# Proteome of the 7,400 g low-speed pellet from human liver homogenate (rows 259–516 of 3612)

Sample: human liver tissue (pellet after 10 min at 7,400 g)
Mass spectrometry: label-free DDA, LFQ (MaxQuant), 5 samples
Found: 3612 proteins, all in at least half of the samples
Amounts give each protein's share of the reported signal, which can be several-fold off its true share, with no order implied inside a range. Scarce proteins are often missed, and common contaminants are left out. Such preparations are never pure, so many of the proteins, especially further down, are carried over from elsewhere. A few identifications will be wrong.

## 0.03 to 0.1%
AADAC (Arylacetamide deacetylase): annotated in: endoplasmic reticulum and microsome membrane; AASS (Alpha-aminoadipic semialdehyde synthase, mitochondrial): annotated in: mitochondrion; ABCC6 (ATP-binding cassette sub-family C member 6); ACO1 (Cytoplasmic aconitate hydratase): annotated in: cytoplasm and cytosol; ACOT13 (Acyl-coenzyme A thioesterase 13): annotated in: cytoplasm and cytosol; ACOT2 (Acyl-coenzyme A thioesterase 2, mitochondrial): annotated in: mitochondrion; ACSM2A (Acyl-coenzyme A synthetase ACSM2A, mitochondrial): annotated in: mitochondrion; ACSM3 (Acyl-coenzyme A synthetase ACSM3, mitochondrial): annotated in: mitochondrion; ACSS3 (Acyl-CoA synthetase short-chain family member 3, mitochondrial): annotated in: mitochondrion; ACTN1 (Alpha-actinin-1): annotated in: cytoplasm and cytoskeleton; ACTR3 (Actin-related protein 3): annotated in: cytoplasm and cytoskeleton; ACY1 (Aminoacylase-1): annotated in: cytoplasm; ADH1A (Alcohol dehydrogenase 1A): annotated in: cytoplasm; AK3 (GTP:AMP phosphotransferase AK3, mitochondrial): annotated in: mitochondrion; AK4 (Adenylate kinase 4, mitochondrial): annotated in: mitochondrion.
AKR1A1 (Aldo-keto reductase family 1 member A1): annotated in: cytoplasm and cytosol; AKR1C4 (Aldo-keto reductase family 1 member C4): annotated in: cytoplasm and cytosol; AKR7A3 (Aldo-keto reductase family 7 member A3): annotated in: cytoplasm; ALDH9A1 (4-trimethylaminobutyraldehyde dehydrogenase): annotated in: cytoplasm and cytosol; ALDOA (Fructose-bisphosphate aldolase A): annotated in: cytoplasm and myofibril; ANPEP (Aminopeptidase N): annotated in: cell membrane; ANXA4 (Annexin A4): annotated in: zymogen granule membrane; APEX1 (DNA repair nuclease/redox regulator APEX1): annotated in: nucleus and nucleolus; APMAP (Adipocyte plasma membrane-associated protein): annotated in: membrane; APOA1 (Apolipoprotein A-I): annotated in: secreted; ARF1/ARF3 (ADP-ribosylation factor 1): annotated in: Golgi and synapse; ARPC2 (Actin-related protein 2/3 complex subunit 2): annotated in: cytoplasm and cytoskeleton; ASL (Argininosuccinate lyase); ATP1B1 (Sodium/potassium-transporting ATPase subunit beta-1): annotated in: cell membrane and apical cell membrane; ATP2A2 (Sarcoplasmic/endoplasmic reticulum calcium ATPase 2): annotated in: endoplasmic reticulum and sarcoplasmic reticulum membrane.
ATP5IF1 (ATPase inhibitor, mitochondrial): annotated in: mitochondrion; ATP5MF (ATP synthase F(0) complex subunit f, mitochondrial): annotated in: mitochondrion; ATP5MG (ATP synthase F(0) complex subunit g, mitochondrial): annotated in: mitochondrion; B4DLN1 (Mitochondrial dicarboxylate carrier); BLVRB (Flavin reductase (NADPH)): annotated in: cytoplasm; BPHL (Serine hydrolase BPHL): annotated in: mitochondrion; CA2 (Carbonic anhydrase 2): annotated in: cytoplasm and cell membrane; CALD1 (Caldesmon): annotated in: cytoplasm and cytoskeleton; CBR1 (Carbonyl reductase [NADPH] 1): annotated in: cytoplasm; CFL1 (Cofilin-1): annotated in: nucleus and cytoplasm; CLYBL (Citramalyl-CoA lyase, mitochondrial): annotated in: mitochondrion; CMBL (Carboxymethylenebutenolidase homolog): annotated in: cytoplasm and cytosol; CNDP2 (Cytosolic non-specific dipeptidase): annotated in: cytoplasm; COL14A1 (Collagen alpha-1(XIV) chain): annotated in: secreted and extracellular space; COL18A1 (Collagen alpha-1(XVIII) chain): annotated in: secreted and extracellular space.
COL6A2 (Collagen alpha-2(VI) chain): annotated in: secreted and extracellular space; COPA (Coatomer subunit alpha): annotated in: cytoplasm and Golgi; COX5A (Cytochrome c oxidase subunit 5A, mitochondrial): annotated in: mitochondrion; COX5B (Cytochrome c oxidase subunit 5B, mitochondrial): annotated in: mitochondrion; CPT1A (Carnitine O-palmitoyltransferase 1, liver isoform): annotated in: mitochondrion; CS (Citrate synthase, mitochondrial): annotated in: mitochondrion; CSE1L (Exportin-2): annotated in: cytoplasm and nucleus; CTNNB1 (Catenin beta-1): annotated in: cytoplasm and nucleus; CTNND1 (Catenin delta-1): annotated in: cell junction and adherens junction; CTSB (Cathepsin B): annotated in: lysosome and melanosome; CTSG (Cathepsin G): annotated in: cell membrane and cytoplasmic granule; CYC1 (Cytochrome c1, heme protein, mitochondrial): annotated in: mitochondrion; CYCS (Cytochrome c): annotated in: mitochondrion; CYP8B1 (7-alpha-hydroxycholest-4-en-3-one 12-alpha-hydroxylase): annotated in: endoplasmic reticulum and microsome membrane; DBT (Lipoamide acyltransferase component of branched-chain alpha-keto acid dehydrogenase complex, mitochondrial): annotated in: mitochondrion.
DDOST (Dolichyl-diphosphooligosaccharide--protein glycosyltransferase 48 kDa subunit): annotated in: endoplasmic reticulum; DDX39B (Spliceosome RNA helicase DDX39B): annotated in: nucleus and cytoplasm; DECR2 (Peroxisomal 2,4-dienoyl-CoA reductase [(3E)-enoyl-CoA-producing]): annotated in: peroxisome; DEFA3/DEFA1 (Neutrophil defensin 3): annotated in: secreted; DHRS1 (Dehydrogenase/reductase SDR family member 1): annotated in: endoplasmic reticulum; DHRS4 (Dehydrogenase/reductase SDR family member 4): annotated in: peroxisome and nucleus; DHTKD1 (2-oxoadipate dehydrogenase complex component E1): annotated in: mitochondrion; DHX9 (ATP-dependent RNA helicase A): annotated in: nucleus and nucleoplasm; DLD (Dihydrolipoyl dehydrogenase, mitochondrial): annotated in: mitochondrion and nucleus; DLST (Dihydrolipoyllysine-residue succinyltransferase component of 2-oxoglutarate dehydrogenase complex, mitochondrial): annotated in: mitochondrion and nucleus; DPYS (Dihydropyrimidinase); DSP (Desmoplakin): annotated in: cell junction and desmosome; EBP (3-beta-hydroxysteroid-Delta(8),Delta(7)-isomerase): annotated in: endoplasmic reticulum and nucleus; ECHDC2 (Enoyl-CoA hydratase domain-containing protein 2, mitochondrial): annotated in: mitochondrion; EEF1G (Elongation factor 1-gamma).
EIF4A1 (Eukaryotic initiation factor 4A-I): annotated in: cytoplasm and perinuclear region; EIF5A/EIF5AL1 (Eukaryotic translation initiation factor 5A-1): annotated in: cytoplasm and nucleus; EMILIN1 (EMILIN-1): annotated in: secreted and extracellular space; ENO1 (Alpha-enolase): annotated in: cytoplasm and cell membrane; ENTPD5 (Nucleoside diphosphate phosphatase ENTPD5): annotated in: endoplasmic reticulum and secreted; EPHX2 (Bifunctional epoxide hydrolase 2): annotated in: cytoplasm and peroxisome; ERP29 (Endoplasmic reticulum resident protein 29): annotated in: endoplasmic reticulum and melanosome; EZR (Ezrin): annotated in: apical cell membrane and cell projection; FAH (Fumarylacetoacetase); FERMT2 (Fermitin family homolog 2): annotated in: cytoplasm and cell cortex; GAA (Lysosomal alpha-glucosidase): annotated in: lysosome; GATD3 (Glutamine amidotransferase-like class 1 domain-containing protein 3, mitochondrial): annotated in: mitochondrion; GCDH (Glutaryl-CoA dehydrogenase, mitochondrial): annotated in: mitochondrion; GDI2 (Rab GDP dissociation inhibitor beta): annotated in: cytoplasm and membrane; GGT5 (Glutathione hydrolase 5 proenzyme): annotated in: membrane.
GNAI2 (Guanine nucleotide-binding protein G(i) subunit alpha-2): annotated in: cytoplasm and cytoskeleton; GNB1 (Guanine nucleotide-binding protein G(I)/G(S)/G(T) subunit beta-1); GOT1 (Aspartate aminotransferase, cytoplasmic): annotated in: cytoplasm; GPI (Glucose-6-phosphate isomerase): annotated in: cytoplasm and secreted; GSTA2 (Glutathione S-transferase A2): annotated in: cytoplasm; GSTK1 (Glutathione S-transferase kappa 1): annotated in: peroxisome; GSTO1 (Glutathione S-transferase omega-1): annotated in: cytoplasm and cytosol; GUSB (Beta-glucuronidase): annotated in: lysosome; GYS2 (Glycogen [starch] synthase, liver); H3-3A (Histone H3.3): annotated in: nucleus and chromosome; H6PD (GDH/6PGL endoplasmic bifunctional protein): annotated in: endoplasmic reticulum; HAGH (Hydroxyacylglutathione hydrolase, mitochondrial): annotated in: mitochondrion and cytoplasm; HDHD3 (Haloacid dehalogenase-like hydrolase domain-containing protein 3); HDLBP (Vigilin): annotated in: cytoplasm and nucleus; HIBADH (3-hydroxyisobutyrate dehydrogenase, mitochondrial): annotated in: mitochondrion.
HMGB1/HMGB1P1 (High mobility group protein B1): annotated in: nucleus and chromosome; HNRNPA3 (Heterogeneous nuclear ribonucleoprotein A3): annotated in: nucleus; HNRNPC (Heterogeneous nuclear ribonucleoproteins C1/C2): annotated in: nucleus; HNRNPK (Heterogeneous nuclear ribonucleoprotein K): annotated in: cytoplasm and nucleus; HNRNPU (Heterogeneous nuclear ribonucleoprotein U): annotated in: nucleus and chromosome; HRG (Histidine-rich glycoprotein): annotated in: secreted; HSD17B11 (Estradiol 17-beta-dehydrogenase 11): annotated in: endoplasmic reticulum and lipid droplet; HSD17B12 (Very-long-chain 3-oxoacyl-CoA reductase): annotated in: endoplasmic reticulum; HSD17B8 ((3R)-3-hydroxyacyl-CoA dehydrogenase): annotated in: mitochondrion; HSDL2 (Hydroxysteroid dehydrogenase-like protein 2): annotated in: peroxisome and mitochondrion; HSPA1B/HSPA1A (Heat shock 70 kDa protein 1B): annotated in: cytoplasm and cytoskeleton; HYOU1 (Hypoxia up-regulated protein 1): annotated in: endoplasmic reticulum; IDH1 (Isocitrate dehydrogenase [NADP] cytoplasmic): annotated in: cytoplasm and cytosol; IGKV3-11; IGLL5.
IMMT (MICOS complex subunit MIC60): annotated in: mitochondrion; JUP (Junction plakoglobin): annotated in: cell junction and adherens junction; LASP1 (LIM and SH3 domain protein 1): annotated in: cytoplasm and cell cortex; LDHA (L-lactate dehydrogenase A chain): annotated in: cytoplasm; LDHD (Probable D-lactate dehydrogenase, mitochondrial): annotated in: mitochondrion; LGALS4 (Galectin-4); LMAN1 (Protein ERGIC-53): annotated in: endoplasmic reticulum and Golgi; LMNB1 (Lamin-B1): annotated in: nucleus; LONP1 (Lon protease homolog, mitochondrial): annotated in: mitochondrion; LSS (Lanosterol synthase): annotated in: endoplasmic reticulum; MAT1A (S-adenosylmethionine synthase isoform type-1); MCCC1 (Methylcrotonoyl-CoA carboxylase subunit alpha, mitochondrial): annotated in: mitochondrion; MCCC2 (Methylcrotonoyl-CoA carboxylase beta chain, mitochondrial): annotated in: mitochondrion; MLEC (Malectin): annotated in: endoplasmic reticulum; MMAB (Corrinoid adenosyltransferase MMAB): annotated in: mitochondrion.
MOGS (Mannosyl-oligosaccharide glucosidase): annotated in: endoplasmic reticulum; MPC2 (Mitochondrial pyruvate carrier 2): annotated in: mitochondrion; MPO (Myeloperoxidase): annotated in: lysosome; MYH14 (Myosin-14); MYL12A (Myosin regulatory light chain 12A); MYL6 (Myosin light polypeptide 6); MYO18A (Unconventional myosin-XVIIIa): annotated in: Golgi and cytoplasm; MYO1B (Unconventional myosin-Ib); MYO1C (Unconventional myosin-Ic): annotated in: cytoplasm and nucleus; NCL (Nucleolin): annotated in: nucleus and nucleolus; NDUFA4 (Cytochrome c oxidase subunit NDUFA4): annotated in: mitochondrion; NDUFA9 (NADH dehydrogenase [ubiquinone] 1 alpha subcomplex subunit 9, mitochondrial): annotated in: mitochondrion; NDUFS1 (NADH-ubiquinone oxidoreductase 75 kDa subunit, mitochondrial): annotated in: mitochondrion; NDUFV1 (NADH dehydrogenase [ubiquinone] flavoprotein 1, mitochondrial): annotated in: mitochondrion; NONO (Non-POU domain-containing octamer-binding protein): annotated in: nucleus and nucleolus.
OGDHL (2-oxoglutarate dehydrogenase-like, mitochondrial): annotated in: mitochondrion; PAH (Phenylalanine-4-hydroxylase); PCCA (Propionyl-CoA carboxylase alpha chain, mitochondrial): annotated in: mitochondrion; PCCB (Propionyl-CoA carboxylase beta chain, mitochondrial): annotated in: mitochondrion; PCYOX1 (Prenylcysteine oxidase 1): annotated in: lysosome; PDIA5 (Protein disulfide-isomerase A5): annotated in: endoplasmic reticulum; PECR (Peroxisomal trans-2-enoyl-CoA reductase): annotated in: peroxisome; PFN1 (Profilin-1): annotated in: cytoplasm and cytoskeleton; PGK1 (Phosphoglycerate kinase 1): annotated in: cytoplasm and cytosol; PGRMC1 (Membrane-associated progesterone receptor component 1): annotated in: microsome membrane and smooth endoplasmic reticulum membrane; PHGDH (D-3-phosphoglycerate dehydrogenase); PKLR (Pyruvate kinase PKLR); PKP2 (Plakophilin-2): annotated in: nucleus and cell junction; PLS3 (Plastin-3): annotated in: cytoplasm; PON1 (Serum paraoxonase/arylesterase 1): annotated in: secreted and extracellular space.
PPIA (Peptidyl-prolyl cis-trans isomerase A): annotated in: cytoplasm and secreted; PPIF (Peptidyl-prolyl cis-trans isomerase F, mitochondrial): annotated in: mitochondrion; PRDX2 (Peroxiredoxin-2): annotated in: cytoplasm; PRDX6 (Peroxiredoxin-6): annotated in: cytoplasm and lysosome; PRKAR2A (cAMP-dependent protein kinase type II-alpha regulatory subunit): annotated in: cytoplasm and cell membrane; PRKCSH (Glucosidase 2 subunit beta): annotated in: endoplasmic reticulum; PRKDC (DNA-dependent protein kinase catalytic subunit): annotated in: nucleus and nucleolus; PRODH2 (Hydroxyproline dehydrogenase); PSAP (Prosaposin): annotated in: lysosome and secreted; PTGR1 (Prostaglandin reductase 1): annotated in: cytoplasm; PXMP2 (Peroxisomal membrane protein 2): annotated in: peroxisome; RACK1 (Small ribosomal subunit protein RACK1): annotated in: cell membrane and cytoplasm; REEP6 (Receptor expression-enhancing protein 6): annotated in: endoplasmic reticulum and cytoplasmic vesicle; RIDA (2-iminobutanoate/2-iminopropanoate deaminase): annotated in: cytoplasm and nucleus; RPL10/RPL10L (Large ribosomal subunit protein uL16): annotated in: cytoplasm.
RPL10A (Large ribosomal subunit protein uL1): annotated in: cytoplasm; RPL11 (Large ribosomal subunit protein uL5): annotated in: nucleus and nucleolus; RPL12 (Large ribosomal subunit protein uL11): annotated in: cytoplasm; RPL13 (Large ribosomal subunit protein eL13): annotated in: cytoplasm; RPL13A (Large ribosomal subunit protein uL13): annotated in: cytoplasm; RPL14 (Large ribosomal subunit protein eL14): annotated in: cytoplasm; RPL15 (Large ribosomal subunit protein eL15): annotated in: cytoplasm; RPL17 (Large ribosomal subunit protein uL22): annotated in: cytoplasm; RPL18 (Large ribosomal subunit protein eL18): annotated in: cytoplasm and cytosol; RPL18A (Large ribosomal subunit protein eL20): annotated in: cytoplasm; RPL19 (Large ribosomal subunit protein eL19): annotated in: cytoplasm; RPL23 (Large ribosomal subunit protein uL14): annotated in: cytoplasm; RPL23A (Large ribosomal subunit protein uL23): annotated in: cytoplasm and nucleus; RPL24 (Large ribosomal subunit protein eL24): annotated in: cytoplasm; RPL26 (Large ribosomal subunit protein uL24): annotated in: cytoplasm.
RPL32 (Large ribosomal subunit protein eL32): annotated in: cytoplasm; RPL34 (Large ribosomal subunit protein eL34): annotated in: cytoplasm and cytosol; RPL35A (Large ribosomal subunit protein eL33): annotated in: cytoplasm; RPL5 (Large ribosomal subunit protein uL18): annotated in: cytoplasm and nucleus; RPL6 (Large ribosomal subunit protein eL6): annotated in: cytoplasm and cytosol; RPL7 (Large ribosomal subunit protein uL30): annotated in: cytoplasm; RPL7A (Large ribosomal subunit protein eL8): annotated in: cytoplasm; RPL8 (Large ribosomal subunit protein uL2): annotated in: cytoplasm; RPL9 (Large ribosomal subunit protein uL6): annotated in: cytoplasm; RPLP0 (Large ribosomal subunit protein uL10): annotated in: nucleus and cytoplasm; RPLP2 (Large ribosomal subunit protein P2); RPS10 (Small ribosomal subunit protein eS10): annotated in: cytoplasm and nucleus; RPS11 (Small ribosomal subunit protein uS17): annotated in: cytoplasm and nucleus; RPS13 (Small ribosomal subunit protein uS15): annotated in: cytoplasm and nucleus; RPS14 (Small ribosomal subunit protein uS11): annotated in: cytoplasm and nucleus.
RPS16 (Small ribosomal subunit protein uS9): annotated in: cytoplasm and nucleus; RPS17 (Small ribosomal subunit protein eS17): annotated in: cytoplasm and nucleus; RPS18 (Small ribosomal subunit protein uS13): annotated in: cytoplasm; RPS2 (Small ribosomal subunit protein uS5): annotated in: cytoplasm and nucleus; RPS20 (Small ribosomal subunit protein uS10): annotated in: cytoplasm; RPS4X (Small ribosomal subunit protein eS4, X isoform): annotated in: cytoplasm and nucleus; RPS5 (Small ribosomal subunit protein uS7): annotated in: cytoplasm and nucleus; RPS6 (Small ribosomal subunit protein eS6): annotated in: cytoplasm and nucleus; RPS7 (Small ribosomal subunit protein eS7): annotated in: cytoplasm and cytoskeleton; RPS8 (Small ribosomal subunit protein eS8): annotated in: cytoplasm and membrane; RPS9 (Small ribosomal subunit protein uS4): annotated in: cytoplasm and nucleus; RPSA (Small ribosomal subunit protein uS2): annotated in: cell membrane and cytoplasm; RTN4 (Reticulon-4): annotated in: endoplasmic reticulum and cell membrane; SCCPDH (Saccharopine dehydrogenase-like oxidoreductase); SEC23A (Protein transport protein Sec23A): annotated in: cytoplasmic vesicle and copii-coated vesicle membrane.
SEC61A1/SEC61A2 (Protein transport protein Sec61 subunit alpha isoform 1): annotated in: endoplasmic reticulum; SELENBP1 (Methanethiol oxidase): annotated in: nucleus and cytoplasm; SERPINA1 (Alpha-1-antitrypsin): annotated in: secreted and endoplasmic reticulum; SFPQ (Splicing factor, proline- and glutamine-rich): annotated in: nucleus and cytoplasm; SFXN1 (Sideroflexin-1): annotated in: mitochondrion; SLC25A11 (Mitochondrial 2-oxoglutarate/malate carrier protein): annotated in: mitochondrion; SLC4A1 (Band 3 anion transport protein): annotated in: cell membrane and basolateral cell membrane; SPRYD4 (SPRY domain-containing protein 4); SPTBN2 (Spectrin beta chain, non-erythrocytic 2): annotated in: cytoplasm and cytoskeleton; SQOR (Sulfide:quinone oxidoreductase, mitochondrial): annotated in: mitochondrion; STOML2 (Stomatin-like protein 2, mitochondrial): annotated in: cell membrane and mitochondrion; STT3A (Dolichyl-diphosphooligosaccharide--protein glycosyltransferase subunit STT3A): annotated in: endoplasmic reticulum; SUCLG1 (Succinate--CoA ligase [ADP/GDP-forming] subunit alpha, mitochondrial): annotated in: mitochondrion; SULT1A1 (Sulfotransferase 1A1): annotated in: cytoplasm; SULT2A1 (Sulfotransferase 2A1): annotated in: cytoplasm.
SUOX (Sulfite oxidase, mitochondrial): annotated in: mitochondrion; TECR (Very-long-chain enoyl-CoA reductase): annotated in: endoplasmic reticulum; TKT (Transketolase); TMED2 (Transmembrane emp24 domain-containing protein 2): annotated in: cytoplasmic vesicle membrane and cytoplasmic vesicle; TNXB (Tenascin-X): annotated in: secreted and extracellular space; TPI1 (Triosephosphate isomerase): annotated in: cytoplasm; TRAP1 (Heat shock protein 75 kDa, mitochondrial): annotated in: mitochondrion; TUBB (Tubulin beta chain): annotated in: cytoplasm and cytoskeleton; UGDH (UDP-glucose 6-dehydrogenase); UGGT1 (UDP-glucose:glycoprotein glucosyltransferase 1): annotated in: endoplasmic reticulum; UGT1A1 (UDP-glucuronosyltransferase 1A1): annotated in: endoplasmic reticulum and cytoplasm; UQCRB (Cytochrome b-c1 complex subunit 7): annotated in: mitochondrion; UQCRFS1/UQCRFS1P1 (Cytochrome b-c1 complex subunit Rieske, mitochondrial): annotated in: mitochondrion; VCP (Transitional endoplasmic reticulum ATPase): annotated in: cytoplasm and cytosol; VDAC2 (Non-selective voltage-gated ion channel VDAC2): annotated in: mitochondrion and membrane.
VTN (Vitronectin): annotated in: secreted and extracellular space; XDH (Xanthine dehydrogenase/oxidase): annotated in: cytoplasm and peroxisome; YWHAE (14-3-3 protein epsilon): annotated in: nucleus and cytoplasm.